**HNRNPLL (Heteroous nuclear ribonucleoprotein L like) in Sus scrofa**

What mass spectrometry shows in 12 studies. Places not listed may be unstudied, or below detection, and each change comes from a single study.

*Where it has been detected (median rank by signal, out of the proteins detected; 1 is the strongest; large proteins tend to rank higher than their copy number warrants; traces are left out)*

  pancreatic ductal organoids | rank 1200 of 8300 (1 study)
  granulosa cells | rank 980 of 3700 (2 studies, 860 to 1100)
  cecum | rank 1800 of 3500 (1 study)
  cerebral cortex | rank 2200 of 4600 (1 study)
  lung | rank 2600 of 6100 (1 study)
  pancreas | rank 2700 of 6500 (2 studies, 2400 to 3000)
  pituitary gland | rank 3600 of 6400 (1 study)
  longissimus dorsi muscle | rank 3300 of 5100 (1 study)
  endometrium | rank 3300 of 5100 (1 study)
  right atrium | rank 3400 of 5200 (1 study)
  left atrium | rank 3500 of 5200 (1 study)

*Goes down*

  6 months vs 0 months old, large-body Lijiang pigs, in longissimus dorsi muscle of large-body Lijiang pigs: 2.1-fold (n=3)
  6 months vs 0 months old, small-body Lijiang pigs, in longissimus dorsi muscle of small-body Lijiang pigs: 1.8-fold (n=3)